Proteins in intestinal biopsies from healthy human controls [1-516 of 2580]

Intestinal biopsies from the ileum or colon of healthy adults were digested and measured by label-free mass spectrometry. They served as the reference group in a study of treatment-naive patients newly diagnosed with Crohn's disease or ulcerative colitis. Each biopsy contains surface epithelium together with the underlying lamina propria, immune cells, blood and some smooth muscle.

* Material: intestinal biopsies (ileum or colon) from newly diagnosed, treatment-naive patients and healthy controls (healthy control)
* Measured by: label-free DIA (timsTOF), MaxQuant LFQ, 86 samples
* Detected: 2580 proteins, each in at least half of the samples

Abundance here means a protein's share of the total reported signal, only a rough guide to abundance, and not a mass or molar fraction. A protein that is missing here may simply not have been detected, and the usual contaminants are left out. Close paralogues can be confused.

1. ACTB [P60709]: 22000 ppm
2. H4C1 [P62805]: 21000 ppm
3. HBB [P68871]: 20000 ppm
4. AGR2 [O95994]: 19000 ppm
5. HBA1 [P69905]: 17000 ppm
6. ATP5F1B [P06576]: 15000 ppm
7. ATP5F1A [P25705]: 11000 ppm
8. CDH1 [P12830]: 10000 ppm
9. PRDX2 [P32119]: 8800 ppm
10. H2AC20 [Q16777]: 8600 ppm
11. RACK1 [P63244]: 7400 ppm
12. VIM [P08670]: 7300 ppm
13. GAPDH [P04406]: 6200 ppm
14. FCGBP [Q9Y6R7]: 6100 ppm
15. TUBB4B [P68371]: 6000 ppm
16. ACTC1 [P68032]: 5800 ppm
17. COL6A3 [P12111]: 5800 ppm
18. SELENBP1 [Q13228]: 5500 ppm
19. HNRNPA2B1 [P22626]: 5200 ppm
20. RPL22 [P35268]: 5200 ppm
21. MIF [P14174]: 5100 ppm
22. ACTN4 [O43707]: 5100 ppm
23. TUBB [P07437]: 4900 ppm
24. RPS9 [P46781]: 4700 ppm
25. MVP [Q14764]: 4500 ppm
26. H2BC9 [Q93079]: 4400 ppm
27. RPS3 [P23396]: 4300 ppm
28. RPL7 [P18124]: 4300 ppm
29. HNRNPM [P52272]: 4200 ppm
30. LASP1 [Q14847]: 4000 ppm
31. RPSA [P08865]: 4000 ppm
32. H1-2 [P16403]: 3900 ppm
33. FLNA [P21333]: 3700 ppm
34. CLCA1 [A8K7I4]: 3600 ppm
35. COL6A1 [P12109]: 3600 ppm
36. H1-5 [P16401]: 3500 ppm
37. RPL13 [P26373]: 3500 ppm
38. RPS7 [P62081]: 3400 ppm
39. CES2 [O00748]: 3400 ppm
40. RPL23 [P62829]: 3400 ppm
41. RPL28 [P46779]: 3400 ppm
42. SLC25A5 [P05141]: 3300 ppm
43. CFL1 [P23528]: 3300 ppm
44. PHB1 [P35232]: 3200 ppm
45. H1-3 [P16402]: 3100 ppm
46. RPL3 [P39023]: 3100 ppm
47. MYL6 [P60660]: 3000 ppm
48. RPS8 [P62241]: 2900 ppm
49. MYH9 [P35579]: 2800 ppm
50. HNRNPK [P61978]: 2800 ppm
51. LGALS4 [P56470]: 2800 ppm
52. TKT [P29401]: 2800 ppm
53. H1-4 [P10412]: 2800 ppm
54. TPM4 [P67936]: 2700 ppm
55. SSR4 [P51571]: 2700 ppm
56. TUBA1B [P68363]: 2700 ppm
57. HNRNPF [P52597]: 2700 ppm
58. LMNA [P02545]: 2700 ppm
59. IGHA1 [P01876]: 2600 ppm
60. LUM [P51884]: 2600 ppm
61. GANAB [Q14697]: 2600 ppm
62. RPL6 [Q02878]: 2600 ppm
63. PHB2 [Q99623]: 2500 ppm
64. EZR [P15311]: 2500 ppm
65. CAPZA1 [P52907]: 2500 ppm
66. EEF1A1 [P68104]: 2400 ppm
67. RPS13 [P62277]: 2400 ppm
68. RPS4X [P62701]: 2400 ppm
69. RNASE3 [P12724]: 2400 ppm
70. COX5A [P20674]: 2400 ppm
71. HSPB1 [P04792]: 2400 ppm
72. HSPA8 [P11142]: 2300 ppm
73. HLA-A [P04439]: 2300 ppm
74. PDHB [P11177]: 2200 ppm
75. RPL18 [Q07020]: 2200 ppm
76. RPL24 [P83731]: 2200 ppm
77. ANXA2 [P07355]: 2200 ppm
78. RPL12 [P30050]: 2100 ppm
79. DCXR [Q7Z4W1]: 2100 ppm
80. TGM2 [P21980]: 2100 ppm
81. UQCRC1 [P31930]: 2100 ppm
82. VARS1 [P26640]: 2100 ppm
83. ETHE1 [O95571]: 2100 ppm
84. ATP1A1 [P05023]: 2100 ppm
85. RPS27A [P62979]: 2100 ppm
86. RPL15 [P61313]: 2000 ppm
87. IGKC [P01834]: 2000 ppm
88. H3C15 [Q71DI3]: 2000 ppm
89. CTSZ [Q9UBR2]: 2000 ppm
90. SRSF3 [P84103]: 2000 ppm
91. TPP1 [O14773]: 2000 ppm
92. RPL8 [P62917]: 2000 ppm
93. NHERF1 [O14745]: 2000 ppm
94. HNRNPR [O43390]: 1900 ppm
95. RPS5 [P46782]: 1900 ppm
96. NID1 [P14543]: 1900 ppm
97. RPL21 [P46778]: 1900 ppm
98. UQCRC2 [P22695]: 1900 ppm
99. HNRNPC [P07910]: 1900 ppm
100. HSPG2 [P98160]: 1900 ppm
101. RPL4 [P36578]: 1800 ppm
102. ARPC4 [P59998]: 1800 ppm
103. EMILIN1 [Q9Y6C2]: 1800 ppm
104. SHMT2 [P34897]: 1800 ppm
105. CYC1 [P08574]: 1800 ppm
106. PLEC [Q15149]: 1800 ppm
107. HSPA5 [P11021]: 1800 ppm
108. RPS18 [P62269]: 1700 ppm
109. ZG16 [O60844]: 1700 ppm
110. RPL29 [P47914]: 1700 ppm
111. ACADVL [P49748]: 1700 ppm
112. CPT1A [P50416]: 1700 ppm
113. PRDX3 [P30048]: 1700 ppm
114. FN1 [P02751]: 1600 ppm
115. RPL27A [P46776]: 1600 ppm
116. HADHB [P55084]: 1600 ppm
117. EIF4A1 [P60842]: 1600 ppm
118. MT-CO2 [P00403]: 1600 ppm
119. NIPSNAP2 [O75323]: 1500 ppm
120. OGDH [Q02218]: 1500 ppm
121. FBN1 [P35555]: 1500 ppm
122. ALDH2 [P05091]: 1500 ppm
123. COL6A2 [P12110]: 1500 ppm
124. RPS23 [P62266]: 1500 ppm
125. ANXA4 [P09525]: 1500 ppm
126. TGFBI [Q15582]: 1500 ppm
127. RPS21 [P63220]: 1500 ppm
128. LGALS3 [P17931]: 1500 ppm
129. CLTC [Q00610]: 1400 ppm
130. IGHA2 [P01877]: 1400 ppm
131. MYH14 [Q7Z406]: 1400 ppm
132. HSP90AB1 [P08238]: 1400 ppm
133. ATP6V1A [P38606]: 1400 ppm
134. HMGCS2 [P54868]: 1400 ppm
135. ALDOA [P04075]: 1400 ppm
136. YWHAZ [P63104]: 1400 ppm
137. DES [P17661]: 1400 ppm
138. PRDX1 [Q06830]: 1400 ppm
139. DLST [P36957]: 1400 ppm
140. ACSL5 [Q9ULC5]: 1400 ppm
141. RPL7A [P62424]: 1300 ppm
142. ANXA5 [P08758]: 1300 ppm
143. RPS11 [P62280]: 1300 ppm
144. RPL9 [P32969]: 1300 ppm
145. EEF2 [P13639]: 1300 ppm
146. ATP2A3 [Q93084]: 1300 ppm
147. PKM [P14618]: 1300 ppm
148. YWHAE [P62258]: 1300 ppm
149. DDX39B [Q13838]: 1300 ppm
150. CKMT1A [P12532]: 1300 ppm
151. HLA-DRB1 [P01911]: 1200 ppm
152. CAT [P04040]: 1200 ppm
153. RPS2 [P15880]: 1200 ppm
154. RPS26 [P62854]: 1200 ppm
155. RPS28 [P62857]: 1200 ppm
156. AOC3 [Q16853]: 1200 ppm
157. SLC4A1 [P02730]: 1200 ppm
158. CDH17 [Q12864]: 1200 ppm
159. FGB [P02675]: 1200 ppm
160. RRBP1 [Q9P2E9]: 1200 ppm
161. CAP1 [Q01518]: 1200 ppm
162. HNRNPA1 [P09651]: 1200 ppm
163. HSP90B1 [P14625]: 1200 ppm
164. KCTD12 [Q96CX2]: 1200 ppm
165. SFPQ [P23246]: 1200 ppm
166. RPL26 [P61254]: 1200 ppm
167. RPL31 [P62899]: 1200 ppm
168. PFN1 [P07737]: 1200 ppm
169. RPL35A [P18077]: 1100 ppm
170. RPL19 [P84098]: 1100 ppm
171. PA2G4 [Q9UQ80]: 1100 ppm
172. VTN [P04004]: 1100 ppm
173. RPS16 [P62249]: 1100 ppm
174. RTN4 [Q9NQC3]: 1100 ppm
175. UQCRFS1 [P47985]: 1100 ppm
176. RPL23A [P62750]: 1100 ppm
177. GOT2 [P00505]: 1100 ppm
178. ANXA6 [P08133]: 1100 ppm
179. HNRNPH3 [P31942]: 1100 ppm
180. PTMA [P06454]: 1100 ppm
181. EEF1G [P26641]: 1100 ppm
182. YWHAH [Q04917]: 1100 ppm
183. SPTBN1 [Q01082]: 1100 ppm
184. TMEM256 [Q8N2U0]: 1100 ppm
185. NDUFS1 [P28331]: 1000 ppm
186. MDH2 [P40926]: 1000 ppm
187. PPIA [P62937]: 1000 ppm
188. LAMB2 [P55268]: 1000 ppm
189. ALDH9A1 [P49189]: 1000 ppm
190. ATP6V1B2 [P21281]: 1000 ppm
191. ALDH1A1 [P00352]: 1000 ppm
192. FABP1 [P07148]: 1000 ppm
193. CTNNB1 [P35222]: 1000 ppm
194. TST [Q16762]: 1000 ppm
195. HNRNPA3 [P51991]: 1000 ppm
196. ANPEP [P15144]: 990 ppm
197. CBR1 [P16152]: 980 ppm
198. CD44 [P16070]: 980 ppm
199. DBNL [Q9UJU6]: 980 ppm
200. NONO [Q15233]: 980 ppm
201. HSPA1B [P0DMV9]: 970 ppm
202. RPS15A [P62244]: 970 ppm
203. HP1BP3 [Q5SSJ5]: 950 ppm
204. FLNB [O75369]: 950 ppm
205. RPL5 [P46777]: 940 ppm
206. VPS35 [Q96QK1]: 940 ppm
207. DEFA6 [Q01524]: 940 ppm
208. ACADS [P16219]: 930 ppm
209. COL18A1 [P39060]: 930 ppm
210. RPS19 [P39019]: 930 ppm
211. SACM1L [Q9NTJ5]: 930 ppm
212. SERPINB1 [P30740]: 930 ppm
213. MYH11 [P35749]: 920 ppm
214. DDX17 [Q92841]: 920 ppm
215. ELAVL1 [Q15717]: 920 ppm
216. CORO1B [Q9BR76]: 910 ppm
217. RPS24 [P62847]: 910 ppm
218. GNAI2 [P04899]: 900 ppm
219. NID2 [Q14112]: 900 ppm
220. GOT1 [P17174]: 900 ppm
221. FMO1 [Q01740]: 900 ppm
222. DDAH1 [O94760]: 900 ppm
223. RPL10 [P27635]: 890 ppm
224. RPL14 [P50914]: 890 ppm
225. YBX1 [P67809]: 880 ppm
226. ALDH3A2 [P51648]: 880 ppm
227. SEC22B [O75396]: 870 ppm
228. APRT [P07741]: 860 ppm
229. HBD [P02042]: 860 ppm
230. SLC12A2 [P55011]: 840 ppm
231. PDIA4 [P13667]: 830 ppm
232. ARHGDIA [P52565]: 820 ppm
233. ALDOB [P05062]: 820 ppm
234. COPB2 [P35606]: 810 ppm
235. PDLIM1 [O00151]: 810 ppm
236. RPLP0 [P05388]: 810 ppm
237. PSMD11 [O00231]: 800 ppm
238. MAOA [P21397]: 790 ppm
239. DDOST [P39656]: 790 ppm
240. PCK2 [Q16822]: 790 ppm
241. PADI2 [Q9Y2J8]: 790 ppm
242. EIF2S1 [P05198]: 790 ppm
243. CKAP4 [Q07065]: 780 ppm
244. SND1 [Q7KZF4]: 770 ppm
245. MYL12A [P19105]: 770 ppm
246. ALDH18A1 [P54886]: 770 ppm
247. PFKL [P17858]: 770 ppm
248. VPS16 [Q9H269]: 760 ppm
249. MAPK3 [P27361]: 760 ppm
250. PSMA3 [P25788]: 750 ppm
251. MCU [Q8NE86]: 750 ppm
252. TPI1 [P60174]: 750 ppm
253. CHGA [P10645]: 750 ppm
254. CLIC1 [O00299]: 750 ppm
255. HNRNPH1 [P31943]: 740 ppm
256. GAA [P10253]: 740 ppm
257. RPL13A [P40429]: 740 ppm
258. KPNB1 [Q14974]: 740 ppm
259. DYNC1H1 [Q14204]: 740 ppm
260. RPS6 [P62753]: 740 ppm
261. FLII [Q13045]: 730 ppm
262. RPS29 [P62273]: 730 ppm
263. HSD17B10 [Q99714]: 720 ppm
264. HSPA6 [P17066]: 720 ppm
265. TPM3 [P06753]: 720 ppm
266. ACO2 [Q99798]: 720 ppm
267. RPS3A [P61247]: 720 ppm
268. SUMF2 [Q8NBJ7]: 720 ppm
269. ILK [Q13418]: 720 ppm
270. VIL1 [P09327]: 710 ppm
271. EIF3A [Q14152]: 710 ppm
272. EIF4A3 [P38919]: 710 ppm
273. ANXA3 [P12429]: 710 ppm
274. GTF2I [P78347]: 710 ppm
275. COPA [P53621]: 710 ppm
276. NPEPPS [P55786]: 700 ppm
277. LMNB2 [Q03252]: 700 ppm
278. GLIPR2 [Q9H4G4]: 700 ppm
279. CSRP1 [P21291]: 700 ppm
280. RPL18A [Q02543]: 690 ppm
281. ABCB10 [Q9NRK6]: 690 ppm
282. PSMB2 [P49721]: 690 ppm
283. ECH1 [Q13011]: 680 ppm
284. SAMHD1 [Q9Y3Z3]: 680 ppm
285. HLA-B [P01889]: 680 ppm
286. ACY1 [Q03154]: 680 ppm
287. PRDX4 [Q13162]: 680 ppm
288. IQGAP1 [P46940]: 680 ppm
289. ITLN1 [Q8WWA0]: 670 ppm
290. RPN1 [P04843]: 670 ppm
291. TMEM109 [Q9BVC6]: 660 ppm
292. SRSF7 [Q16629]: 660 ppm
293. DNPEP [Q9ULA0]: 660 ppm
294. CCT8 [P50990]: 660 ppm
295. PDCD6IP [Q8WUM4]: 660 ppm
296. PDIA3 [P30101]: 660 ppm
297. CAPN1 [P07384]: 650 ppm
298. PKP2 [Q99959]: 650 ppm
299. CSTB [P04080]: 650 ppm
300. PABPC1 [P11940]: 650 ppm
301. AKR1A1 [P14550]: 640 ppm
302. AGA [P20933]: 640 ppm
303. GPA33 [Q99795]: 640 ppm
304. RBM14 [Q96PK6]: 640 ppm
305. PREP [P48147]: 630 ppm
306. EFHD2 [Q96C19]: 630 ppm
307. ADD3 [Q9UEY8]: 630 ppm
308. TNXB [P22105]: 630 ppm
309. ACTN1 [P12814]: 620 ppm
310. FUBP1 [Q96AE4]: 620 ppm
311. LYZ [P61626]: 620 ppm
312. PCBP1 [Q15365]: 620 ppm
313. RPS14 [P62263]: 620 ppm
314. JCHAIN [P01591]: 620 ppm
315. FARSA [Q9Y285]: 620 ppm
316. GSTP1 [P09211]: 620 ppm
317. MGAM [O43451]: 620 ppm
318. IGKV1-8 [A0A0C4DH67]: 610 ppm
319. ATP5PO [P48047]: 610 ppm
320. MAPK1 [P28482]: 610 ppm
321. HNRNPU [Q00839]: 610 ppm
322. EMC1 [Q8N766]: 610 ppm
323. PABPN1 [Q86U42]: 600 ppm
324. TMEM258 [P61165]: 600 ppm
325. IDH3A [P50213]: 600 ppm
326. ENTPD1 [P49961]: 600 ppm
327. ALPK3 [Q96L96]: 600 ppm
328. POTEE [Q6S8J3]: 600 ppm
329. JUP [P14923]: 590 ppm
330. ARL6IP5 [O75915]: 590 ppm
331. PGRMC1 [O00264]: 590 ppm
332. LIN7C [Q9NUP9]: 590 ppm
333. PRKAR1A [P10644]: 590 ppm
334. EXOSC3 [Q9NQT5]: 580 ppm
335. COL14A1 [Q05707]: 580 ppm
336. SNTB2 [Q13425]: 580 ppm
337. RPL17 [P18621]: 580 ppm
338. LRRC47 [Q8N1G4]: 570 ppm
339. ACOX1 [Q15067]: 570 ppm
340. PPT1 [P50897]: 570 ppm
341. PKP3 [Q9Y446]: 570 ppm
342. RBM3 [P98179]: 570 ppm
343. SI [P14410]: 570 ppm
344. PDCD4 [Q53EL6]: 570 ppm
345. ST14 [Q9Y5Y6]: 570 ppm
346. ME2 [P23368]: 570 ppm
347. PDIA6 [Q15084]: 570 ppm
348. SF3B3 [Q15393]: 570 ppm
349. PPP2R1A [P30153]: 560 ppm
350. DHX9 [Q08211]: 560 ppm
351. MOGS [Q13724]: 560 ppm
352. GPD2 [P43304]: 560 ppm
353. UBA1 [P22314]: 550 ppm
354. SPTAN1 [Q13813]: 550 ppm
355. EPS8L3 [Q8TE67]: 550 ppm
356. ST6GALNAC1 [Q9NSC7]: 550 ppm
357. ERAP1 [Q9NZ08]: 550 ppm
358. PGM5 [Q15124]: 550 ppm
359. FTL [P02792]: 550 ppm
360. ATP5F1C [P36542]: 550 ppm
361. MYO1A [Q9UBC5]: 550 ppm
362. MAT2B [Q9NZL9]: 550 ppm
363. IGHG1 [P01857]: 540 ppm
364. ISOC2 [Q96AB3]: 540 ppm
365. FAU [P62861]: 540 ppm
366. SLIRP [Q9GZT3]: 540 ppm
367. ADD1 [P35611]: 540 ppm
368. ANXA1 [P04083]: 540 ppm
369. CPA3 [P15088]: 530 ppm
370. LEMD2 [Q8NC56]: 530 ppm
371. MRPL4 [Q9BYD3]: 530 ppm
372. KRT18 [P05783]: 530 ppm
373. GNA13 [Q14344]: 530 ppm
374. TYMP [P19971]: 530 ppm
375. GPI [P06744]: 520 ppm
376. IBA57 [Q5T440]: 520 ppm
377. AKR7A3 [O95154]: 520 ppm
378. MRPS23 [Q9Y3D9]: 510 ppm
379. CTSS [P25774]: 510 ppm
380. FABP6 [P51161]: 510 ppm
381. PSMB9 [P28065]: 510 ppm
382. CTSB [P07858]: 510 ppm
383. LGALS3BP [Q08380]: 510 ppm
384. CCAR2 [Q8N163]: 510 ppm
385. TUFM [P49411]: 510 ppm
386. RPS10 [P46783]: 510 ppm
387. FARSB [Q9NSD9]: 500 ppm
388. ANXA11 [P50995]: 500 ppm
389. H1-10 [Q92522]: 500 ppm
390. ACAT2 [Q9BWD1]: 500 ppm
391. CMA1 [P23946]: 490 ppm
392. NDUFB4 [O95168]: 490 ppm
393. SCFD1 [Q8WVM8]: 490 ppm
394. ATP5PD [O75947]: 490 ppm
395. NAGK [Q9UJ70]: 490 ppm
396. BCAM [P50895]: 480 ppm
397. LARS1 [Q9P2J5]: 480 ppm
398. DPEP1 [P16444]: 480 ppm
399. PIGK [Q92643]: 480 ppm
400. SERBP1 [Q8NC51]: 480 ppm
401. GSN [P06396]: 480 ppm
402. SEC23A [Q15436]: 480 ppm
403. ECI1 [P42126]: 480 ppm
404. TAGLN2 [P37802]: 480 ppm
405. EPPK1 [P58107]: 470 ppm
406. RAB14 [P61106]: 470 ppm
407. EPB42 [P16452]: 470 ppm
408. AGMAT [Q9BSE5]: 470 ppm
409. ACTR3 [P61158]: 470 ppm
410. MZB1 [Q8WU39]: 470 ppm
411. PSMA5 [P28066]: 460 ppm
412. TPSAB1 [Q15661]: 460 ppm
413. CTSD [P07339]: 460 ppm
414. PROCR [Q9UNN8]: 460 ppm
415. PNP [P00491]: 460 ppm
416. DDRGK1 [Q96HY6]: 460 ppm
417. LAMB1 [P07942]: 460 ppm
418. SUCLG2 [Q96I99]: 460 ppm
419. DSP [P15924]: 450 ppm
420. RPL37A [P61513]: 450 ppm
421. HDHD3 [Q9BSH5]: 450 ppm
422. GFPT1 [Q06210]: 450 ppm
423. NAPRT [Q6XQN6]: 450 ppm
424. ALDH16A1 [Q8IZ83]: 450 ppm
425. LAMC1 [P11047]: 450 ppm
426. MACROH2A1 [O75367]: 440 ppm
427. GSS [P48637]: 440 ppm
428. FBP1 [P09467]: 440 ppm
429. CPS1 [P31327]: 440 ppm
430. PRKAR2A [P13861]: 440 ppm
431. LRPPRC [P42704]: 440 ppm
432. NME3 [Q13232]: 440 ppm
433. LMNB1 [P20700]: 440 ppm
434. SNAP23 [O00161]: 440 ppm
435. SNTB1 [Q13884]: 440 ppm
436. ARSA [P15289]: 440 ppm
437. HSPE1 [P61604]: 430 ppm
438. SGSH [P51688]: 430 ppm
439. CHDH [Q8NE62]: 430 ppm
440. MRPL39 [Q9NYK5]: 430 ppm
441. RPL10A [P62906]: 430 ppm
442. HDLBP [Q00341]: 430 ppm
443. SRSF2 [Q01130]: 430 ppm
444. KHSRP [Q92945]: 430 ppm
445. EML4 [Q9HC35]: 430 ppm
446. RPL34 [P49207]: 430 ppm
447. CTNNA1 [P35221]: 430 ppm
448. MRPL15 [Q9P015]: 430 ppm
449. OGN [P20774]: 430 ppm
450. LAMA5 [O15230]: 430 ppm
451. TARDBP [Q13148]: 430 ppm
452. CTNND1 [O60716]: 430 ppm
453. FABP5 [Q01469]: 420 ppm
454. FABP2 [P12104]: 420 ppm
455. HECTD3 [Q5T447]: 420 ppm
456. MUC2 [Q02817]: 420 ppm
457. MTDH [Q86UE4]: 420 ppm
458. SRSF1 [Q07955]: 420 ppm
459. ALDH7A1 [P49419]: 420 ppm
460. CYP2S1 [Q96SQ9]: 410 ppm
461. CCT6A [P40227]: 410 ppm
462. TRA2A [Q13595]: 410 ppm
463. VCP [P55072]: 410 ppm
464. ATP5PB [P24539]: 410 ppm
465. CDK5RAP3 [Q96JB5]: 410 ppm
466. PCCA [P05165]: 410 ppm
467. TSTD1 [Q8NFU3]: 410 ppm
468. PSMC2 [P35998]: 410 ppm
469. TMSB10 [P63313]: 400 ppm
470. NCOR1 [O75376]: 400 ppm
471. TLN1 [Q9Y490]: 400 ppm
472. APOBR [Q0VD83]: 400 ppm
473. CDKN2AIP [Q9NXV6]: 400 ppm
474. ENO1 [P06733]: 400 ppm
475. PRDX5 [P30044]: 400 ppm
476. CPPED1 [Q9BRF8]: 400 ppm
477. ACLY [P53396]: 400 ppm
478. TAP2 [Q03519]: 390 ppm
479. PTBP1 [P26599]: 390 ppm
480. SRRM2 [Q9UQ35]: 390 ppm
481. TOLLIP [Q9H0E2]: 390 ppm
482. S100A6 [P06703]: 390 ppm
483. CORO1C [Q9ULV4]: 390 ppm
484. MCCC2 [Q9HCC0]: 390 ppm
485. ATP2B1 [P20020]: 390 ppm
486. FERMT3 [Q86UX7]: 390 ppm
487. SOD3 [P08294]: 390 ppm
488. SART3 [Q15020]: 390 ppm
489. NAP1L4 [Q99733]: 380 ppm
490. ATIC [P31939]: 380 ppm
491. TARS2 [Q9BW92]: 380 ppm
492. HSD17B8 [Q92506]: 380 ppm
493. AHNAK [Q09666]: 380 ppm
494. RAN [P62826]: 380 ppm
495. MTHFD1 [P11586]: 380 ppm
496. CCT5 [P48643]: 380 ppm
497. PCYT1A [P49585]: 380 ppm
498. NOP58 [Q9Y2X3]: 380 ppm
499. GALM [Q96C23]: 380 ppm
500. DDX5 [P17844]: 380 ppm
501. ARHGAP1 [Q07960]: 370 ppm
502. ABHD11 [Q8NFV4]: 370 ppm
503. TG [P01266]: 370 ppm
504. GPX1 [P07203]: 370 ppm
505. UQCRB [P14927]: 370 ppm
506. PSMB6 [P28072]: 370 ppm
507. RPL11 [P62913]: 370 ppm
508. PAFAH1B3 [Q15102]: 370 ppm
509. HEXA [P06865]: 370 ppm
510. ITGB4 [P16144]: 370 ppm
511. TAP1 [Q03518]: 370 ppm
512. TRAP1 [Q12931]: 370 ppm
513. GADD45GIP1 [Q8TAE8]: 370 ppm
514. PSMA1 [P25786]: 360 ppm
515. NCLN [Q969V3]: 360 ppm
516. TCP1 [P17987]: 360 ppm

The goblet-cell proteins AGR2, FCGBP and CLCA1 and the epithelial adhesion protein cadherin-1 rank high, which marks these samples as intestinal mucosa. Haemoglobin is near the top because biopsies contain blood. The 86 biopsies come from at most 51 healthy controls, some giving both an ileal and a colonic sample, so replicates are not all separate individuals.